== Trypanosoma cruzi Aminotransferase class IV (TCDM_04704) ==

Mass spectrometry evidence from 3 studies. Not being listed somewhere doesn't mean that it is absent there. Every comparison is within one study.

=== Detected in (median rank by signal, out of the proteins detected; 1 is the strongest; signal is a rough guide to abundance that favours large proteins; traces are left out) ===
- cultured cells [no. 140 of 3200 (3 studies, 48 to 1200)]

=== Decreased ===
- Trypanosoma cruzi Sylvio X10 metacyclic trypomastigotes purified from culture vs Trypanosoma cruzi Sylvio X10 epimastigotes from axenic culture | metacyclic trypomastigotes vs epimastigotes | 1.8x (n=4)
- Trypanosoma cruzi Sylvio X10 amastigotes purified from infected H9-C2 cardiomyocyte cultures vs Trypanosoma cruzi Sylvio X10 epimastigotes from axenic culture | amastigotes vs epimastigotes | 10x (n=4)
- Trypanosoma cruzi Sylvio X10 cell culture-derived trypomastigotes from infected H9-C2 cardiomyocyte cultures vs Trypanosoma cruzi Sylvio X10 epimastigotes from axenic culture | cell-derived trypomastigotes vs epimastigotes | 4.3x (n=4)